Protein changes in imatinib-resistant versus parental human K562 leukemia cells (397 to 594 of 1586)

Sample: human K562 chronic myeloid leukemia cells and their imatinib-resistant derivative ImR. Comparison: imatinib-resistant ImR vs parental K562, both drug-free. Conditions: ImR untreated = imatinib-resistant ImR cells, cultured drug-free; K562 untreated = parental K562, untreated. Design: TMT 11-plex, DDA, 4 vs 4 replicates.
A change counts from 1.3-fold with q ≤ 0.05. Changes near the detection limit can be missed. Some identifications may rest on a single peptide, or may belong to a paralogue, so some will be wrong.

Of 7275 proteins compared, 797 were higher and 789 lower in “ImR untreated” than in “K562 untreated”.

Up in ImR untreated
COPS4 (COP9 signalosome complex subunit 4): 2-fold, 4/4 agree; APCS (Serum amyloid P-component): 2-fold, 4/4 agree; EIF4A2 (Eukaryotic initiation factor 4A-II): 2-fold, 4/4 agree; RARS2 (Probable arginine--tRNA ligase, mitochondrial): 2-fold, 4/4 agree; SH3BGRL3 (SH3 domain-binding glutamic acid-rich-like protein 3): 2-fold, 4/4 agree; GEMIN6 (Gem-associated protein 6): 2-fold, 2/2 agree; PYCR2 (Pyrroline-5-carboxylate reductase 2): 2-fold, 4/4 agree; ACE (Angiotensin-converting enzyme): 2-fold, 4/4 agree; RAB27B (Ras-related protein Rab-27B): 2-fold, 4/4 agree.
MAT1A (S-adenosylmethionine synthase isoform type-1): 2-fold, 4/4 agree; AXL (Tyrosine-protein kinase receptor UFO): 2-fold, 4/4 agree; BHMT (Betaine--homocysteine S-methyltransferase 1): 2-fold, 4/4 agree; ABHD14B (Putative protein-lysine deacylase ABHD14B): 2-fold, 4/4 agree; ARRDC4 (Arrestin domain-containing protein 4): 2-fold, 4/4 agree; RCHY1 (RING finger and CHY zinc finger domain-containing protein 1): 2-fold, 4/4 agree; COL18A1 (Collagen alpha-1(XVIII) chain): 2-fold, 4/4 agree; TIMM8A (Mitochondrial import inner membrane translocase subunit Tim8 A): 2-fold, 4/4 agree; KIAA1586 (E3 SUMO-protein ligase KIAA1586): 1.9-fold, 4/4 agree.
PTPN7 (Tyrosine-protein phosphatase non-receptor type 7): 1.9-fold, 4/4 agree; DNAJB5 (DnaJ homolog subfamily B member 5): 1.9-fold, 2/2 agree; KYNU (Kynureninase): 1.9-fold, 4/4 agree; GBP2 (Guanylate-binding protein 2): 1.9-fold, 4/4 agree; MRPL21 (Large ribosomal subunit protein bL21m): 1.9-fold, 4/4 agree; RGS20 (Regulator of G-protein signaling 20): 1.9-fold, 2/2 agree; JTB (Protein JTB): 1.9-fold, 4/4 agree; TTI2 (TELO2-interacting protein 2): 1.9-fold, 4/4 agree; DPAGT1 (UDP-N-acetylglucosamine--dolichyl-phosphate N-acetylglucosaminephosphotransferase): 1.9-fold, 4/4 agree.
EIF3F (Eukaryotic translation initiation factor 3 subunit F): 1.9-fold, 4/4 agree; ECHS1 (Enoyl-CoA hydratase, mitochondrial): 1.9-fold, 4/4 agree; MT-ND1 (NADH-ubiquinone oxidoreductase chain 1): 1.9-fold, 4/4 agree; CAPN2 (Calpain-2 catalytic subunit): 1.9-fold, 4/4 agree; SCCPDH (Saccharopine dehydrogenase-like oxidoreductase): 1.9-fold, 4/4 agree; SLC25A15 (Mitochondrial ornithine transporter 1): 1.9-fold, 4/4 agree; SLC39A8 (Metal cation symporter ZIP8): 1.9-fold, 4/4 agree; EIF3K (Eukaryotic translation initiation factor 3 subunit K): 1.9-fold, 4/4 agree; TJP2 (Tight junction protein 2): 1.9-fold, 4/4 agree.
ANKDD1A (Ankyrin repeat and death domain-containing protein 1A): 1.9-fold, 4/4 agree; SFXN1 (Sideroflexin-1): 1.9-fold, 4/4 agree; DESI2 (Deubiquitinase DESI2): 1.9-fold, 4/4 agree; HSPG2 (Basement membrane-specific heparan sulfate proteoglycan core protein): 1.9-fold, 4/4 agree; GSTM3 (Glutathione S-transferase Mu 3): 1.9-fold, 4/4 agree; PSMD6 (26S proteasome non-ATPase regulatory subunit 6): 1.9-fold, 4/4 agree; OARD1 (ADP-ribose glycohydrolase OARD1): 1.9-fold, 4/4 agree; HIKESHI (Protein Hikeshi): 1.9-fold, 2/2 agree; ZFYVE1 (Zinc finger FYVE domain-containing protein 1): 1.9-fold, 4/4 agree.
NXN (Nucleoredoxin): 1.9-fold, 4/4 agree; RABIF (Guanine nucleotide exchange factor MSS4): 1.9-fold, 2/2 agree; TRMT2A (tRNA (uracil-5-)-methyltransferase homolog A): 1.9-fold, 4/4 agree; RDH11 (Retinol dehydrogenase 11): 1.9-fold, 4/4 agree; ALAS1 (5-aminolevulinate synthase, non-specific, mitochondrial): 1.9-fold, 4/4 agree; DPYSL2 (Dihydropyrimidinase-related protein 2): 1.9-fold, 4/4 agree; MAGEB2 (Melanoma-associated antigen B2): 1.9-fold, 4/4 agree; MRPL22 (Large ribosomal subunit protein uL22m): 1.9-fold, 4/4 agree; CNRIP1 (CB1 cannabinoid receptor-interacting protein 1): 1.9-fold, 4/4 agree.
POLR2H (DNA-directed RNA polymerases I, II, and III subunit RPABC3): 1.9-fold, 4/4 agree; EIF3E (Eukaryotic translation initiation factor 3 subunit E): 1.8-fold, 4/4 agree; UGDH (UDP-glucose 6-dehydrogenase): 1.8-fold, 4/4 agree; ZNF93 (Zinc finger protein 93): 1.8-fold, 4/4 agree; RUVBL2 (RuvB-like 2): 1.8-fold, 4/4 agree; COPS7B (COP9 signalosome complex subunit 7b): 1.8-fold, 2/2 agree; UQCRQ (Cytochrome b-c1 complex subunit 8): 1.8-fold, 4/4 agree; B4GALT5 (Beta-1,4-galactosyltransferase 5): 1.8-fold, 2/2 agree; DUS4L (tRNA-dihydrouridine(20a/20b) synthase [NAD(P)+]-like): 1.8-fold, 2/2 agree.
FHL2 (Four and a half LIM domains protein 2): 1.8-fold, 4/4 agree; ADAMTS3 (A disintegrin and metalloproteinase with thrombospondin motifs 3): 1.8-fold, 4/4 agree; NUDT15 (Nucleotide triphosphate diphosphatase NUDT15): 1.8-fold, 2/2 agree; KCTD5 (BTB/POZ domain-containing protein KCTD5): 1.8-fold, 2/2 agree; PARD3 (Partitioning defective 3 homolog): 1.8-fold, 4/4 agree; CLPP (ATP-dependent Clp protease proteolytic subunit, mitochondrial): 1.8-fold, 4/4 agree; NDUFB3 (NADH dehydrogenase [ubiquinone] 1 beta subcomplex subunit 3): 1.8-fold, 4/4 agree; UMPS (Uridine 5'-monophosphate synthase): 1.8-fold, 4/4 agree; TRIP13 (Pachytene checkpoint protein 2 homolog): 1.8-fold, 4/4 agree.
CDC42BPB (Serine/threonine-protein kinase MRCK beta): 1.8-fold, 4/4 agree; FASTKD5 (FAST kinase domain-containing protein 5, mitochondrial): 1.8-fold, 4/4 agree; CDC123 (Translation initiation factor eIF2 assembly protein): 1.8-fold, 4/4 agree; UQCC1 (Ubiquinol-cytochrome c reductase complex assembly factor 1): 1.8-fold, 4/4 agree; RMND1 (Required for meiotic nuclear division protein 1 homolog): 1.8-fold, 4/4 agree; NLRX1 (NLR family member X1): 1.8-fold, 2/2 agree; FTL (Ferritin light chain): 1.8-fold, 4/4 agree; TRPV2 (Transient receptor potential cation channel subfamily V member 2): 1.8-fold, 4/4 agree; MARCKS (Myristoylated alanine-rich C-kinase substrate): 1.8-fold, 4/4 agree.
MTX1 (Metaxin-1): 1.8-fold, 4/4 agree; CP (Ceruloplasmin): 1.8-fold, 4/4 agree; SYNE3 (Nesprin-3): 1.8-fold, 2/2 agree; PEPD (Xaa-Pro dipeptidase): 1.8-fold, 4/4 agree; RFC5 (Replication factor C subunit 5): 1.8-fold, 4/4 agree; ATXN7L3B (Ataxin-7-like protein 3B): 1.8-fold, 4/4 agree; PDE5A (cGMP-specific 3',5'-cyclic phosphodiesterase): 1.8-fold, 4/4 agree; THTPA (Thiamine-triphosphatase): 1.8-fold, 2/2 agree; RAB13 (Ras-related protein Rab-13): 1.8-fold, 4/4 agree.
MAD2L1 (Mitotic spindle assembly checkpoint protein MAD2A): 1.8-fold, 4/4 agree; STK39 (STE20/SPS1-related proline-alanine-rich protein kinase): 1.8-fold, 2/2 agree; MCAT (Malonyl-CoA-acyl carrier protein transacylase, mitochondrial): 1.8-fold, 4/4 agree; ATP5MK (ATP synthase F(0) complex subunit k, mitochondrial): 1.8-fold, 4/4 agree; TMED5 (Transmembrane emp24 domain-containing protein 5): 1.7-fold, 4/4 agree; PCID2 (PCI domain-containing protein 2): 1.7-fold, 4/4 agree; NR1I3 (Nuclear receptor subfamily 1 group I member 3): 1.7-fold, 2/2 agree; NDUFA9 (NADH dehydrogenase [ubiquinone] 1 alpha subcomplex subunit 9, mitochondrial): 1.7-fold, 4/4 agree; MTX2 (Metaxin-2): 1.7-fold, 4/4 agree.

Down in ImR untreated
NHERF1 (Na(+)/H(+) exchange regulatory cofactor NHE-RF1): 1.8-fold, 4/4 agree; HP1BP3 (Heterochromatin protein 1-binding protein 3): 1.8-fold, 4/4 agree; PLCG2 (1-phosphatidylinositol 4,5-bisphosphate phosphodiesterase gamma-2): 1.8-fold, 4/4 agree; WT1 (Wilms tumor protein): 1.8-fold, 4/4 agree; ZNF397 (Zinc finger protein 397): 1.8-fold, 2/2 agree; SPTBN2 (Spectrin beta chain, non-erythrocytic 2): 1.8-fold, 4/4 agree; BTF3L4 (Transcription factor BTF3 homolog 4): 1.8-fold, 4/4 agree; APLP2 (Amyloid beta precursor like protein 2): 1.8-fold, 4/4 agree.
ITPR3 (Inositol 1,4,5-trisphosphate-gated calcium channel ITPR3): 1.8-fold, 4/4 agree; MACF1 (Microtubule-actin cross-linking factor 1, isoforms 1/2/3/4/5): 1.8-fold, 4/4 agree; PPP1R8 (Nuclear inhibitor of protein phosphatase 1): 1.8-fold, 4/4 agree; HS1BP3 (HCLS1-binding protein 3): 1.8-fold, 4/4 agree; HEXA (Beta-hexosaminidase subunit alpha): 1.8-fold, 4/4 agree; FRRS1 (Ferric-chelate reductase 1): 1.8-fold, 4/4 agree; H2BC4 (Histone H2B type 1-C/E/F/G/I): 1.8-fold, 4/4 agree; RAB11FIP1 (Rab11 family-interacting protein 1): 1.8-fold, 4/4 agree.
LYZ (Lysozyme C): 1.8-fold, 4/4 agree; MSN (Moesin): 1.8-fold, 4/4 agree; DEF6 (Differentially expressed in FDCP 6 homolog): 1.8-fold, 4/4 agree; GDI1 (Rab GDP dissociation inhibitor alpha): 1.8-fold, 4/4 agree; ARHGAP12 (Rho GTPase-activating protein 12): 1.8-fold, 4/4 agree; GPATCH11 (G patch domain-containing protein 11): 1.8-fold, 4/4 agree; NUSAP1 (Nucleolar and spindle-associated protein 1): 1.8-fold, 4/4 agree; TMEM97 (Sigma intracellular receptor 2): 1.8-fold, 4/4 agree.
LCP2 (Lymphocyte cytosolic protein 2): 1.8-fold, 4/4 agree; ALOX5 (Polyunsaturated fatty acid 5-lipoxygenase): 1.8-fold, 4/4 agree; DPH6 (Diphthine--ammonia ligase): 1.8-fold, 4/4 agree; TSC22D2 (TSC22 domain family protein 2): 1.8-fold, 4/4 agree; CTDSPL2 (CTD small phosphatase-like protein 2): 1.8-fold, 4/4 agree; ANXA3 (Annexin A3): 1.7-fold, 4/4 agree; ZNF346 (Zinc finger protein 346): 1.7-fold, 4/4 agree; ELAPOR2 (Endosome/lysosome-associated apoptosis and autophagy regulator family member 2): 1.7-fold, 4/4 agree.
PICALM (Phosphatidylinositol-binding clathrin assembly protein): 1.7-fold, 4/4 agree; GYPC (Glycophorin-C): 1.7-fold, 4/4 agree; PLEKHA2 (Pleckstrin homology domain-containing family A member 2): 1.7-fold, 4/4 agree; C4orf33 (UPF0462 protein C4orf33): 1.7-fold, 4/4 agree; MAP7 (Ensconsin): 1.7-fold, 4/4 agree; THUMPD1 (THUMP domain-containing protein 1): 1.7-fold, 4/4 agree; DOK1 (Docking protein 1): 1.7-fold, 4/4 agree; ATF2 (Cyclic AMP-dependent transcription factor ATF-2): 1.7-fold, 4/4 agree.
CFAP418 (Cilia- and flagella-associated protein 418): 1.7-fold, 4/4 agree; TGM2 (Protein-glutamine gamma-glutamyltransferase 2): 1.7-fold, 4/4 agree; PCTP (Phosphatidylcholine transfer protein): 1.7-fold, 4/4 agree; RNF113A (E3 ubiquitin-protein ligase RNF113A): 1.7-fold, 4/4 agree; FAM83A (Protein FAM83A): 1.7-fold, 4/4 agree; FBXO6 (F-box only protein 6): 1.7-fold, 4/4 agree; CLIP1 (CAP-Gly domain-containing linker protein 1): 1.7-fold, 4/4 agree; EIF3J (Eukaryotic translation initiation factor 3 subunit J): 1.7-fold, 4/4 agree.
CYP51A1 (Lanosterol 14-alpha demethylase): 1.7-fold, 4/4 agree; GMNN (Geminin): 1.7-fold, 4/4 agree; PPP4R3B (Serine/threonine-protein phosphatase 4 regulatory subunit 3B): 1.7-fold, 4/4 agree; SH3BGRL (Adapter SH3BGRL): 1.7-fold, 4/4 agree; CTSD (Cathepsin D): 1.7-fold, 4/4 agree; PDIA3 (Protein disulfide-isomerase A3): 1.7-fold, 4/4 agree; ADD2 (Beta-adducin): 1.7-fold, 4/4 agree; KLF1 (Krueppel-like factor 1): 1.7-fold, 4/4 agree.
DLG3 (Disks large homolog 3): 1.7-fold, 2/2 agree; NSF (Vesicle-fusing ATPase): 1.7-fold, 4/4 agree; TKT (Transketolase): 1.7-fold, 4/4 agree; TES (Testin): 1.7-fold, 4/4 agree; PMS2P11 (Putative postmeiotic segregation increased 2-like protein 11): 1.7-fold, 4/4 agree; HMG20A (High mobility group protein 20A): 1.7-fold, 4/4 agree; NQO2 (Ribosyldihydronicotinamide dehydrogenase [quinone]): 1.7-fold, 4/4 agree; LIMD1 (LIM domain-containing protein 1): 1.7-fold, 4/4 agree.
PDIA4 (Protein disulfide-isomerase A4): 1.7-fold, 4/4 agree; WAS (Actin nucleation-promoting factor WAS): 1.7-fold, 4/4 agree; CNN2 (Calponin-2): 1.7-fold, 4/4 agree; IRAK4 (Interleukin-1 receptor-associated kinase 4): 1.7-fold, 4/4 agree; GPAT3 (Glycerol-3-phosphate acyltransferase 3): 1.7-fold, 4/4 agree; CCDC43 (Coiled-coil domain-containing protein 43): 1.7-fold, 4/4 agree; FGF13 (Fibroblast growth factor 13): 1.7-fold, 2/2 agree; MECP2 (Methyl-CpG-binding protein 2): 1.7-fold, 4/4 agree.
PIP5K1C (Phosphatidylinositol 4-phosphate 5-kinase type-1 gamma): 1.7-fold, 4/4 agree; ADAM10 (Disintegrin and metalloproteinase domain-containing protein 10): 1.7-fold, 4/4 agree; NCOA1 (Nuclear receptor coactivator 1): 1.7-fold, 4/4 agree; PIK3CD (Phosphatidylinositol 4,5-bisphosphate 3-kinase catalytic subunit delta isoform): 1.7-fold, 4/4 agree; SPG7 (Mitochondrial inner membrane m-AAA protease component paraplegin): 1.7-fold, 2/2 agree; STAT5B (Signal transducer and activator of transcription 5B): 1.7-fold, 4/4 agree; SH3BP5 (SH3 domain-binding protein 5): 1.7-fold, 4/4 agree; PEX14 (Peroxisomal membrane protein PEX14): 1.7-fold, 4/4 agree.
MEAK7 (MTOR-associated protein MEAK7): 1.7-fold, 4/4 agree; VAMP7 (Vesicle-associated membrane protein 7): 1.7-fold, 4/4 agree; ADA (Adenosine deaminase): 1.7-fold, 4/4 agree; LCP1 (Plastin-2): 1.7-fold, 4/4 agree; NPEPPS (Puromycin-sensitive aminopeptidase): 1.7-fold, 4/4 agree; CYRIB (CYFIP-related Rac1 interactor B): 1.7-fold, 4/4 agree; MBD3 (Methyl-CpG-binding domain protein 3): 1.7-fold, 4/4 agree; NCOA3 (Nuclear receptor coactivator 3): 1.6-fold, 2/2 agree.
VRK2 (Serine/threonine-protein kinase VRK2): 1.6-fold, 4/4 agree; NMT1 (Glycylpeptide N-tetradecanoyltransferase 1): 1.6-fold, 4/4 agree; ATP2A3 (Sarcoplasmic/endoplasmic reticulum calcium ATPase 3): 1.6-fold, 4/4 agree; GLOD4 (Glyoxalase domain-containing protein 4): 1.6-fold, 4/4 agree; BSDC1 (BSD domain-containing protein 1): 1.6-fold, 4/4 agree; UBXN4 (UBX domain-containing protein 4): 1.6-fold, 4/4 agree; HNRNPA3 (Heterogeneous nuclear ribonucleoprotein A3): 1.6-fold, 4/4 agree; DCTN1 (Dynactin subunit 1): 1.6-fold, 4/4 agree.
TRIM38 (E3 ubiquitin-protein ligase TRIM38): 1.6-fold, 4/4 agree; ATL2 (Atlastin-2): 1.6-fold, 4/4 agree; LNPEP (Leucyl-cystinyl aminopeptidase): 1.6-fold, 4/4 agree.